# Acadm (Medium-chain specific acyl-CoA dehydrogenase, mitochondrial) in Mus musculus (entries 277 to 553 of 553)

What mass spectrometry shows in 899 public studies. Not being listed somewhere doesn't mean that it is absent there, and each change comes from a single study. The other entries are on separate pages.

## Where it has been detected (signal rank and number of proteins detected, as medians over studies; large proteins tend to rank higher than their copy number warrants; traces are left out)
- frontal cortex  no. 1500 of 5400 (2 studies, 1300 to 1700)
- corpus callosum  no. 1400 of 5100 (2 studies, 1200 to 1700)
- lung neutrophils  no. 1300 of 4000 (2 studies, 720 to 1800)
- hippocampus  no. 1300 of 4300 (41 studies, middle half 1100 to 1600)
- C2C12 myoblasts  no. 840 of 1700 (1 study)
- RIL-175 cells  no. 890 of 1900 (1 study)
- prefrontal cortex  no. 1500 of 5600 (4 studies, 1300 to 1600)
- embryonic cerebral cortex  no. 1600 of 6200 (2 studies, 1600 to 1700)
- lung tumor-derived cells  no. 890 of 1800 (1 study)
- pre-B cells  no. 1200 of 3000 (2 studies, 940 to 1400)
- cone photoreceptors  no. 720 of 1100 (1 study)
- AML cells  no. 1600 of 5600 (1 study)
- mammary xenograft tumor (Homo sapiens with Mus musculus)  no. 2000 of 8100 (1 study)
- cerebral cortex  no. 1500 of 4800 (14 studies, middle half 1300 to 1900)
- cecal submucosal edema  no. 1000 of 2100 (1 study)
- Ba/F3 cells  no. 1600 of 4900 (3 studies, 1400 to 1600)
- Pfa1 cells  no. 1400 of 4100 (1 study)
- MPC3 cells  no. 1100 of 2500 (1 study)
- sperm  no. 1500 of 4200 (3 studies, 560 to 2100)
- muscle satellite cells  no. 1200 of 2700 (1 study)
- calvarial osteoblasts  no. 1600 of 4800 (1 study)
- forebrain excitatory neurons  no. 1500 of 4700 (1 study)
- NCU10K cells  no. 1400 of 3600 (1 study)
- bone marrow monocytes  no. 1500 of 4100 (1 study)
- embryo  no. 1800 of 5700 (1 study)
- bone marrow inflammatory monocytes  no. 2000 of 6700 (1 study)
- Purkinje cells  no. 1200 of 2600 (1 study)
- retinal progenitor cells  no. 1700 of 4700 (1 study)
- MH22a cells  no. 2000 of 6300 (1 study)
- Hoxb8-derived neutrophils  no. 1600 of 3900 (1 study)
- cytotoxic T cells  no. 2100 of 6600 (5 studies, 1600 to 2800)
- RAW264.7 cells (Mus musculus with Streptococcus suis)  no. 1400 of 2800 (1 study)
- Hoxb8 progenitor cells  no. 1800 of 4800 (1 study)
- pericytes  no. 1900 of 5000 (1 study)
- Pfa1 embryonic fibroblasts  no. 1400 of 2800 (1 study)
- Th17 cells  no. 1800 of 4600 (2 studies, 1600 to 2000)
- LSK hematopoietic stem and progenitor cells  no. 1100 of 1500 (1 study)
- bone marrow pro/pre-B cells  no. 1800 of 4200 (1 study)
- activated CD4+ T cells  no. 1900 of 4600 (2 studies, 1700 to 2100)
- activated T cells  no. 1400 of 2300 (1 study)
- T-cell blasts  no. 1900 of 4100 (1 study)
- lens fiber cells  no. 1500 of 2300 (1 study)
- synovial fluid cells  no. 1700 of 3100 (1 study)
- tail tendon  no. 1500 of 2300 (1 study)
- oocytes  no. 1900 of 3700 (3 studies, 1100 to 2300)
- anterior presomitic mesoderm  no. 2800 of 7500 (1 study)
- 8-cell embryo  no. 2000 of 3900 (2 studies, 1600 to 2500)
- cortical neurons (Mus musculus with West Nile virus)  no. 2300 of 4800 (1 study)
- medial prefrontal cortex  no. 1600 of 2400 (1 study)
- nucleus pulposus  no. 2200 of 4300 (1 study)
- embryo head  no. 2900 of 7400 (1 study)
- somites  no. 2900 of 7500 (1 study)
- posterior presomitic mesoderm  no. 2900 of 7400 (1 study)
- round spermatids  no. 2700 of 6100 (2 studies, 2500 to 2800)
- cultured hippocampal neurons  no. 2300 of 4400 (1 study)
- head  no. 2600 of 5800 (1 study)
- CLU177 cells  no. 2400 of 4100 (1 study)
- full-grown oocytes  no. 2500 of 4200 (1 study)
- dentate gyrus granule cell layer  no. 2400 of 3700 (1 study)
- MIN6 cells  no. 3500 of 8300 (1 study)
- neocortex  no. 2800 of 5100 (1 study)
- hippocampal CA pyramidal cell layer  no. 2400 of 3800 (1 study)
- E0771 cells  no. 3100 of 6000 (1 study)
- hippocampal graft (Homo sapiens with Mus musculus)  no. 3500 of 7600 (1 study)
- Th2 cells  no. 3500 of 7200 (2 studies, 3200 to 3800)

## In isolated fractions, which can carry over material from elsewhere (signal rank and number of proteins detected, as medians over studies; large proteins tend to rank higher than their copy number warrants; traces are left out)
- kidney, nuclear extract  no. 19 of 7200 (1 study)
- kidney tubular epithelial cells, mitochondria  no. 9 of 1400 (1 study)
- kidney, mitochondria  no. 8 of 1100 (2 studies, 6 to 11)
- brown adipocytes, mitochondria  no. 17 of 3200 (1 study)
- brown adipose tissue, mitochondria  no. 20 of 1100 (7 studies, 7 to 39)
- heart left ventricle, soluble fraction  no. 39 of 3800 (1 study)
- liver, nuclear extract  no. 60 of 6500 (1 study)
- heart, decellularized extracellular matrix  no. 52 of 2600 (1 study)
- heart, mitochondria  no. 36 of 890 (16 studies, middle half 26 to 73)
- primary hepatocytes, insoluble fraction  no. 64 of 2200 (1 study)
- heart, membranes  no. 110 of 3800 (2 studies, 99 to 120)
- liver, mitochondria  no. 75 of 1600 (9 studies, middle half 50 to 190)
- gastrocnemius muscle, soluble fraction  no. 140 of 4300 (1 study)
- liver, cytoplasm  no. 180 of 6600 (1 study)
- brain microvessels, microvascular fragments  no. 220 of 9100 (1 study)
- skeletal muscle, cytosol  no. 95 of 1500 (1 study)
- liver, membranes  no. 160 of 3500 (1 study)
- skeletal muscle, mitochondria  no. 72 of 680 (2 studies, 62 to 81)
- kidney, extracted fraction  no. 140 of 2300 (1 study)
- gonadal white adipocytes, culture medium  no. 250 of 6900 (1 study)
- liver, extracellular matrix  no. 160 of 2800 (1 study)
- retina photoreceptor segments, photoreceptor segments  no. 190 of 3000 (1 study)
- bone marrow, membranes  no. 330 of 8500 (1 study)
- lung, nuclear extract  no. 360 of 7400 (1 study)
- skeletal muscle, soluble fraction  no. 250 of 3100 (1 study)
- heart, integral membranes  no. 170 of 1100 (1 study)
- small intestine, extracellular vesicles  no. 170 of 900 (1 study)
- skeletal muscle, myofibrillar fraction  no. 210 of 1100 (1 study)
- stem cells, chromatin  no. 440 of 4300 (1 study)
- brain, mitochondria  no. 340 of 2500 (2 studies, 320 to 360)
- splenic dendritic cells, intracellular compartment  no. 270 of 1500 (1 study)
- C2C12 cells, cytoplasm  no. 610 of 6900 (1 study)
- kidney, integral membranes  no. 310 of 1700 (1 study)
- skeletal muscle, integral membranes  no. 270 of 1100 (1 study)
- liver, post-nuclear supernatant  no. 580 of 3800 (1 study)
- skeletal muscle, insoluble fraction  no. 400 of 1800 (1 study)
- small intestinal epithelial cells, membranes  no. 800 of 6400 (1 study)
- liver, extracellular vesicles  no. 370 of 1400 (1 study)
- cortical neurons, membranes  no. 480 of 2100 (1 study)
- GT1-7 cells, mitochondria  no. 640 of 3400 (1 study)
- urinary bladder, integral membranes  no. 500 of 1800 (1 study)
- retina outer nuclear layer, outer nuclear layer  no. 660 of 3200 (1 study)
- intestinal organoids, mitochondria  no. 620 of 2700 (1 study)
- embryonic stem cells, nuclear extract  no. 710 of 3200 (2 studies, 620 to 800)
- hippocampus, P2 membrane fraction  no. 670 of 2900 (1 study)
- retina, membranes  no. 810 of 4200 (1 study)
- liver, nucleus  no. 700 of 2800 (1 study)
- embryonic stem cells, cytosol  no. 770 of 3300 (1 study)
- pluripotent stem cells, chromatin  no. 1000 of 5600 (1 study)
- iKras PDAC cells, OOPS organic phase  no. 700 of 2600 (1 study)
- embryonic stem cells, mitotic chromosomes  no. 830 of 3100 (1 study)
- pancreas, soluble fraction  no. 960 of 4000 (1 study)
- primary myoblasts, cytoplasm  no. 950 of 3800 (1 study)
- brain, synaptoneurosomes  no. 1000 of 4300 (1 study)
- hippocampus, synaptosomes  no. 980 of 3900 (4 studies, 700 to 1500)
- striatum, synaptosomes  no. 1400 of 7800 (1 study)
- GT1-7 cells, light organelle pellet  no. 960 of 3500 (1 study)
- embryonic fibroblasts, membranes  no. 1000 of 3700 (1 study)
- embryonic stem cells, nucleus  no. 1300 of 5400 (2 studies, 620 to 1900)
- cerebral cortex, synaptosomes  no. 1400 of 6400 (2 studies, 1100 to 1700)
- hepatic stellate cells, membranes  no. 1100 of 3900 (1 study)
- inferior colliculus, synaptosome-enriched P2 fraction  no. 1300 of 4700 (1 study)
- cerebral cortex, synaptoneurosomes  no. 1800 of 8600 (1 study)

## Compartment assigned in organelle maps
- mitochondrion  cortical neurons, primary neurons, liver, E14TG2a cells, RAW264.7 cells

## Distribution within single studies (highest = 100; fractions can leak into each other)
- brown adipose tissue mitochondria 100, heart mitochondria 83, kidney mitochondria 72, liver mitochondria 28
- right ventricle 100, left ventricle 91, left atrium 30, right atrium 27
- mesangial cells 100, podocytes 95, glomerular endothelial cells 39
- heart 100, kidney 89, liver 42, skeletal muscle 40, down to telencephalon 31
- kidney 100, liver 42, brain 27
- kidney 100, lung 6, spleen 1, thymus 1
- blastocyst 100, morula 57, 8-cell embryo 24, late 1-cell embryo 9, down to late 2-cell embryo 7
- kidney 100, liver 36, brain 9
- heart 100, kidney 33, skeletal muscle 18, gonadal adipose tissue 18, down to brain 1
- sciatic nerve 100, paw skin 70, dorsal root ganglion 57, dorsal spinal cord 39
- fractions of 4T1 cells: blebbisomes 100, 2800 g pellet 22, motile vesicles 21, large extracellular vesicles 10, down to small extracellular vesicles 1

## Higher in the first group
- 8-cell embryo vs 4-cell embryo — mouse oocytes and preimplantation embryos — 3.4x (n=3)
- trametinib plus nintedanib (7 days) vs untreated — secreted proteins in concentrated culture supernatant of mouse 9091 pancreatic cancer cells — 7.6x (n=3)
- TLR9 ligand added vs none, in wild-type B cells stimulated with anti-IgM and anti-CD40 — splenic CD23+ B cells from mice, purified and stimulated in vitro — 2.1x (n=4)
- TLR9 ligand added vs none, in Rock1 knockout B cells stimulated with anti-IgM and anti-CD40 — splenic CD23+ B cells from mice, purified and stimulated in vitro — 2.3x (n=4)
- quizartinib (24 h) vs untreated — mouse Ba/F3 cells expressing FLT3-ITD with the insertion in the juxtamembrane domain — 1.6x (n=4)
- quizartinib (24 h) vs untreated — mouse Ba/F3 cells expressing FLT3-ITD with the insertion in the tyrosine kinase domain — 1.6x (n=4)
- voluntary wheel running vs sedentary, male mice at ZT4 — biceps femoris muscle of young mice — 1.6x (n=3)
- voluntary wheel running vs sedentary, female mice at ZT16 — biceps femoris muscle of young mice — 1.8x (n=3)
- mTOR inhibitor (2 days) vs normal E4.5 — single pre-implantation mouse embryos — 1.5x (n=5)
- mTOR inhibitor (5 days) vs normal E4.5 — single pre-implantation mouse embryos — 1.8x (n=4)
- 12 weeks high-fat diet vs chow diet, in wild type — brown adipose tissue of mice — 1.5x (n=4)
- CYLD-deficient vs wild-type, day 3 of reprogramming — mouse embryonic fibroblasts and early iPSC colonies during reprogramming with Yamanaka factors — 1.9x (n=3)
- CYLD-deficient vs wild-type, day 4 of reprogramming — mouse embryonic fibroblasts and early iPSC colonies during reprogramming with Yamanaka factors — 1.8x (n=3)
- Clpp knockout plus Lonp1 knockdown vs control — immortalized mouse embryonic fibroblasts — 1.5x (n=3)
- 2i + LIF medium vs serum + LIF medium — 46C mouse embryonic stem cells — 1.9x (n=2)
- differentiated enterocyte-like state (Wnt inhibition with IWP-2) vs crypt-like state (Wnt stimulation with CHIR99021) — mini-gut organoids grown from mouse Lgr5+ intestinal stem cells in Matrigel — 3.3x (n=3)
- differentiated (Wnt inhibition, IWP-2) vs crypt-like (Wnt stimulation, CHIR99021) — mini-gut organoids grown in Matrigel from mouse Lgr5+ intestinal stem cells — 3.3x (n=3)
- 4 weeks vs 1 week of age — kidney of C57BL/6J mice — 3x (n=10)
- postnatal day 30 vs postnatal day 1, wild type — whole lenses of postnatal day 30 C57BL/6J mice vs whole lenses of postnatal day 1 C57BL/6J mice — 1.3x (n=3)
- IMT vs vehicle, both on a chow diet — liver tissue of adult male C57BL/6N mice on a chow diet — 1.6x (n=3)
- IMT vs vehicle, both on a high-fat diet — liver tissue of adult male C57BL/6N mice on a high-fat diet — 1.8x (n=3)
- IMT vs vehicle, both on a chow diet — ultrapure mitochondria isolated from liver of adult male C57BL/6N mice on a chow diet — 1.7x (n=3)
- IMT vs vehicle, both on a high-fat diet — ultrapure mitochondria isolated from liver of adult male C57BL/6N mice on a high-fat diet — 1.6x (n=3)
- lanifibranor (30 mg/kg, 21 days) vs vehicle — liver of female Lal-/- (lysosomal acid lipase-deficient) mice — 2.3x (n=4)
- 4F mini-oocytes (day 21) vs in vivo fully grown oocytes — oocyte-like cells (mini-oocytes) induced in culture from mouse embryonic stem cells vs fully grown oocytes collected from ovaries of mice — 13x (n=3)
- 8F mini-oocytes (day 21) vs in vivo fully grown oocytes — oocyte-like cells (mini-oocytes) induced in culture from mouse embryonic stem cells vs fully grown oocytes collected from ovaries of mice — 16x (n=3)
- morula vs 8-cell embryo — mouse oocytes and preimplantation embryos — 2.1x (n=3)
- valinomycin with oleic acid vs valinomycin alone — mouse NIH-3T3 fibroblasts — quantified only in Valinomycin + oleic acid (n=3)
- 24 h 2D culture of primary hepatocytes vs whole liver — primary hepatocytes isolated from liver of adult male C57BL/6NTac mice and 2D-cultured vs liver of adult male C57BL/6NTac mice — 4.8x (n=8)
- ERK inhibitor (24 h) vs DMSO — primary myoblasts isolated from mouse gastrocnemius muscle and expanded in culture — 2.3x (n=3)
- Mfn2 knockout vs control, at 8 weeks — YFP-high sorted Purkinje neurons of mice — 1.7x (n=3)
- voluntary wheel running vs sedentary, female mice at ZT16 — quadriceps muscle of young mice — 1.5x (n=3)
- DMXAA (4 h) vs DMSO — serum-free conditioned medium of mouse RAW264.7 macrophage cells — 2.1x (n=3)
- R6/2 vs non-carrier, both with astrocyte-targeted ZFP — striatum of mice — 2.2x (n=3)
- high-fat diet vs control diet — subcutaneous white adipose tissue of adult male C57BL/6 mice — 1.7x (n=6)
- cold (5 °C) vs thermoneutral (30 °C), 3 weeks — subcutaneous white adipose tissue of male C57BL/6J mice — 5.8x (n=5)
- human aromatase overexpression (AROM+) vs wild type — testis of 11-month-old male mice — 2.2x (n=3)
- 5% protein vs 20% protein diet, both high-carbohydrate, wild type — white adipose tissue of mice — 2.4x (n=4)

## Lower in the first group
- Lactobacillus reuteri lysate vs untreated, day 8 of differentiation — 3T3-L1 adipocytes differentiated in culture — 2.8x (n=4)
- activated vs naive — primary B cells from mouse lymph nodes — 1.6x (n=3)
- anti-CD40 + IL-4 (40 h) vs naive — B cells purified from lymph nodes of adult C57BL/6 mice — 1.7x (n=3)
- anti-IgM + anti-CD40 (40 h) vs naive — B cells purified from lymph nodes of adult C57BL/6 mice — 1.8x (n=3)
- anti-IgM + anti-CD40 + IL-4 (40 h) vs naive — B cells purified from lymph nodes of adult C57BL/6 mice — 1.6x (n=3)
- anti-IgM + IL-4 (40 h) vs naive — B cells purified from lymph nodes of adult C57BL/6 mice — 1.7x (n=3)
- LPS (48 h) vs untreated, wild type — bone marrow-derived macrophages from mice — 1.9x (n=3)
- CD3/CD28 stimulation for 48 h vs not stimulated, Foxk1 knockout — CD8+ T cells from wild-type mice — 2x (n=4)
- wild-type C. rodentium-attached cells (6 dpi) vs uninfected — EpCAM+ colonic epithelial cells sorted from distal colon of C57BL/6 mice — 2.3x (n=3)
- CRM12 C. rodentium-attached cells (6 dpi) vs uninfected — EpCAM+ colonic epithelial cells sorted from distal colon of C57BL/6 mice — 1.9x (n=3)
- Usp30 knockout vs wild type, IL-2 maintained — in vitro activated cytotoxic T lymphocytes from mouse, maintained in IL-2 — 4.1x (n=4)
- Usp30 knockout vs wild type, both restimulated with anti-CD3 for 4.5 h — in vitro activated cytotoxic T lymphocytes from mouse, maintained in IL-2 — 3.9x (n=4)
- Usp30 knockout vs wild type, both restimulated with anti-CD3 for 4.5 h plus cycloheximide — in vitro activated cytotoxic T lymphocytes from mouse, maintained in IL-2 — 4.5x (n=4)
- Hpb infection (day 14) vs naive, in mast cell ST2 cKO mice — duodenum of adult MCPT5Cre x ST2f/f mast cell ST2 conditional knockout mice — 1.5x (n=4)
- 24 h of epiblast-like cell induction vs untreated — mouse embryonic stem cells (E14TG2a) differentiated towards epiblast-like cells — 1.5x (n=4)
- 48 h of epiblast-like cell induction vs untreated — mouse embryonic stem cells (E14TG2a) differentiated towards epiblast-like cells — 2.6x (n=4)
- 72 h of epiblast-like cell induction vs untreated — mouse embryonic stem cells (E14TG2a) differentiated towards epiblast-like cells — 3.4x (n=4)
- serum/LIF steady state vs 2iL ground state — mouse E14Tg2a embryonic stem cells — 1.8x (n=3)
- epiblast-like stem cells (72 h) vs 2iL ground state — mouse E14Tg2a embryonic stem cells — 1.9x (n=3)
- 2iL to serum/LIF for 3 days vs 2iL — mouse E14Tg2a embryonic stem cells — 1.7x (n=3)
- 2iL to serum/LIF for 7 days vs 2iL — mouse E14Tg2a embryonic stem cells — 1.7x (n=3)
- epiblast-like cells (48 h differentiation) vs naive embryonic stem cells, both wild type — epiblast-like cells differentiated for 48 h from mouse J1 embryonic stem cells vs naive mouse J1 embryonic stem cells cultured in 2i/LIF — 2.3x (n=3)
- 4 weeks high-fat diet then 4 weeks chow vs 8 weeks regular chow — epididymal visceral white adipose tissue of mice — 1.9x (n=5)
- 48 h vs 0 h — mouse embryonic stem cell-derived gastruloids — 1.6x (n=3)
- 72 h vs 0 h — mouse embryonic stem cell-derived gastruloids — 1.5x (n=3)
- 96 h vs 0 h — mouse embryonic stem cell-derived gastruloids — 1.6x (n=3)
- 120 h vs 0 h — mouse embryonic stem cell-derived gastruloids — 2.1x (n=3)
- medium from Atg7 knockout adipocytes vs medium from wild type adipocytes, both on high-fat diet — medium conditioned for 24 h by gonadal white adipose tissue adipocytes from high-fat-diet-fed mice — 2x (n=4)
- Bud23 knockout (Mck-Cre) vs Cre-negative littermate control — hearts of 26-day-old Bud23 fl/fl mice — 1.7x (n=3)
- heterozygous Chchd10 mutant knock-in vs wild type — heart tissue of mice — 1.4x (n=4)
- Kras G12D induction (doxycycline 24 h) vs uninduced — organic phase (non-RNA-bound) protein fraction (OOPS) of mouse iKras pancreatic ductal adenocarcinoma cells — 1.5x (n=8)
- LPS (24 h) vs untreated, in wild type cells — immortalized adult-derived mouse microglial (IMG) cells — 1.5x (n=3)
- extracellular Kdo2-lipid A (1 ng/mL, 24 h) vs untreated — immortalized bone-marrow-derived macrophages from mice — 1.9x (n=3)
- Pam3CSK4 priming then transfected Kdo2-lipid A vs untreated — immortalized bone-marrow-derived macrophages from mice — 1.8x (n=3)
- Pam3CSK4 priming then transfected lipid IVa vs untreated — immortalized bone-marrow-derived macrophages from mice — 2.9x (n=3)
- LPS (24 h) vs untreated — immortalized mouse macrophages (wild type) — 1.7x (n=3)
- LPS (24 h) vs untreated, in MARCKS knockout cells — immortalized mouse macrophages with CRISPR MARCKS knockout — 1.7x (n=3)
- wild-type Citrobacter rodentium infection vs uninfected — intestinal epithelial cells isolated from the colon of mice — 1.8x (n=2)
- unilateral ureteral obstruction vs sham operation — kidney of adult mice — 6.8x (n=5)
- liver-specific Uox knockout vs control — kidney of mice with hepatocyte-specific Uox deletion and control mice — 1.6x (n=6)
- SEKI melanoma xenograft cachexia vs tumour-free controls, females — liver of BALB/c nude mice — 1.4x (n=2)
- MYC-driven hepatocellular carcinoma (MYC on) vs normal liver (MYC off) — liver of LAP-tTA/tetO-MYC mice — 3x (n=9)
- hepatocyte Tsc1 knockout vs wild type — livers of adult female mice after 24 h fasting — 1.4x (n=4)
- hepatocyte Tsc1 knockout with RagA GTP vs wild type — livers of adult female mice after 24 h fasting — 1.8x (n=4)
- hepatocyte-specific Atg7 knockout vs control — cytoplasmic fraction of livers from 3-month-old C57BL/6 mice — 1.5x
- IL-4 and IL-33 vs untreated — cultured primary mouse mast cells — 1.9x (n=4)
- IgE, IL-4 and IL-33 vs untreated — cultured primary mouse mast cells — 1.5x (n=4)
- low arginine vs normal arginine medium, both with DMSO — mouse MBEC4 brain microvascular endothelial cells — 1.6x (n=3)
- low arginine vs normal arginine medium, both with GCN2iB — mouse MBEC4 brain microvascular endothelial cells — 1.7x (n=3)
- tirapazamine-resistant subline (kept in 5 µM tirapazamine) vs parental line — mouse MH22a hepatoma cells — 1.4x (n=3)
- monocytic MDSC vs TAM — purified monocytic myeloid-derived suppressor cells differentiated ex vivo from bone marrow of C57BL/6 mice vs ex vivo differentiated bone marrow-derived myeloid cells of C57BL/6 mice cultured in B16F0-MCSF conditioned medium — 4x (n=3)
- valinomycin vs vehicle — mouse NIH-3T3 fibroblasts — quantified only in DMSO control (n=3)
- Erk1 R84S vs wild-type Erk1, day 3 — NIH3T3 mouse fibroblast stable clones expressing human Erk1 — 1.6x (n=3)
- postnatal day 5 vs day 2 — oocytes isolated from mouse ovaries — 1.6x (n=6)
- postnatal day 15 vs day 10 — oocytes isolated from mouse ovaries — 4.7x (n=6)
- Mycobacterium abscessus infection vs uninfected — microvesicles isolated from culture medium of mouse RAW 264.7 macrophages — quantified only in Uninfected (n=3)
- Pkp2 conditional knockout vs control — right ventricle of mice — 1.8x (n=5)
- chronic hypoxia vs standard chow diet (normoxia) — right ventricle of adult mice — 1.6x (n=4)
- homozygous R349P desmin knock-in vs wild type, type IIa fibers — laser-microdissected type IIa fibers of soleus and tibialis anterior muscle from mice — 3.4x (n=3)
- smooth muscle-specific LRP1 knockout vs wild type — superior mesenteric artery of 14-week-old mice — 1.8x (n=4)
- corneal abrasion (18 h) vs basal, in Pax6+/+ mice — tears of adult female mice — 1.6x (n=5)
- corneal abrasion (18 h) vs basal, in Pax6+/+ mice — tears of adult male mice — 1.8x (n=5)

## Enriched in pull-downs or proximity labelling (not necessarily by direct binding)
- Twinkle-APEX2 vs empty vector — APEX2 proximity-labelling streptavidin pull-downs from mouse C2C12 myoblasts — quantified only in Twinkle-APEX2 (n=3)
- Twinkle-K320E-APEX2 vs empty vector — APEX2 proximity-labelling streptavidin pull-downs from mouse C2C12 myoblasts — quantified only in K320E-APEX2 (n=3)
- SSBP1 antibody vs PABPC1 antibody — antibody-guided proximity-labeling pull-downs from mouse RAW264.7 macrophage cells — 2.9x (n=3)
- TurboID-TTP pull-down vs TurboID alone, both after LPS for 4 h — streptavidin pull-downs of biotinylated proteins from mouse RAW264.7 macrophage cells expressing TurboID — 2x (n=3)
- TurboID-TTP pull-down vs TurboID alone, both after epoxomicin for 4 h — streptavidin pull-downs of biotinylated proteins from mouse RAW264.7 macrophage cells expressing TurboID — 3.3x (n=3)

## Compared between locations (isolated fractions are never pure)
- big EVs vs small EVs — Mus musculus 4T1 cells — quantified only in big EVs (n=3)
- MoVes vs small EVs — extracellular vesicles from mouse 4T1 breast cancer cells — 28x higher (n=3)
- MoVes vs large EVs — extracellular vesicles from mouse 4T1 breast cancer cells — 1.7x higher (n=3)
- abscess interface vs cortex, 10 days post infection — Mus musculus — 8.1x lower (n=2)
- brain capillary fraction vs whole brain lysate — Mus musculus — 2.8x higher (n=4)
- isolated brain endothelial cells vs full brain tissue — Mus musculus — 4x higher (n=4)
- cerebellum vs hippocampus, males — Mus musculus synaptic membranes — 2x higher (n=4)
- BFP-positive vs reporter-negative cells — FACS-sorted cells from mouse embryonic stem cell-derived gastruloids — 2.6x higher (n=3)
- RFP-positive vs reporter-negative cells — FACS-sorted cells from mouse embryonic stem cell-derived gastruloids — 1.5x higher (n=3)
- heart vs skeletal muscle mitochondria, fed — Mus musculus mitochondria — 2.3x higher (n=5)
- heart vs skeletal muscle — Mus musculus — 2.6x higher (n=4)
- kidney vs brain — Mus musculus — 3.7x higher (n=2)
- kidney vs brain — Mus musculus — 11x higher (n=2)
- kidney vs liver, ZT4 — Mus musculus nuclear extract — 1.9x higher (n=3)
- kidney vs liver, ZT7 — Mus musculus nuclear extract — 2.8x higher (n=3)
- kidney vs liver, ZT10 — Mus musculus nuclear extract — 3x higher (n=3)
- abscess vs cortex, 4 days post infection — Mus musculus — 4.7x lower (n=3)
- abscess vs cortex, 10 days post infection — Mus musculus — 16x lower (n=2)
- left atrium vs left ventricle — heart tissue of mice — 3x lower (n=3)
- liver vs heart — Mus musculus mitochondria — 3x lower (n=5)
- liver vs kidney — Mus musculus — 2.1x lower (n=4)
- liver vs brain — Mus musculus — 1.6x higher (n=2)
- liver vs brain — Mus musculus — 3.9x higher (n=2)
- lung vs kidney — Mus musculus — 18x lower (n=3)
- lung vs liver, ZT7 — Mus musculus nuclear extract — 3.8x lower (n=3)
- lung vs liver, ZT10 — Mus musculus nuclear extract — 8.8x lower (n=3)
- mesangial cells vs endothelial cells — Mus musculus — 2.4x higher (n=5)
- podocytes vs endothelial cells — Mus musculus — 2x higher (n=5)
- outer nuclear layer vs photoreceptor segments, in control mice — Mus musculus — 4.8x lower (n=6)
- right atrium vs right ventricle — heart tissue of mice — 3.6x lower (n=3)
- epithelial cell-enriched fraction vs whole jejunum tissue — Mus musculus — 2.1x higher (n=9)

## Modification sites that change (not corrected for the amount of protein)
- T351 phosphorylation (P45952): long-acting glucagon analogue vs vehicle, chow diet — liver of mice — 4.8x higher (n=4)